# VRK1 Serine/threonine-protein kinase VRK1, Bos taurus

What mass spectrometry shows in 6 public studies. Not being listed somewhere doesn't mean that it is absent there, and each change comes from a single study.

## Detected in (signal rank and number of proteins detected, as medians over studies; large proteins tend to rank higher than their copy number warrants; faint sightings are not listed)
- peripheral blood lymphocytes [no. 540 of 1900 (1 study)]
- blastocyst [no. 670 of 2000 (1 study)]
- 4-6 cell embryo [no. 760 of 1600 (1 study)]
- 8-12 cell embryo [no. 1000 of 1600 (1 study)]
- embryo [no. 1100 of 1700 (1 study)]
- myoblasts [no. 1900 of 4800 (1 study)]
- MDBK cells [no. 1700 of 3100 (1 study)]
- MDBK cells (Bos taurus with Caprine alphaherpesvirus 1) [no. 1700 of 3100 (1 study)]
- granulosa cells [no. 2000 of 4100 (1 study)]

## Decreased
- primary bovine myoblast lines derived from skeletal muscle and expanded in culture; conventional differentiation medium vs undifferentiated myoblasts in myoblast medium: 3.4-fold (n=2)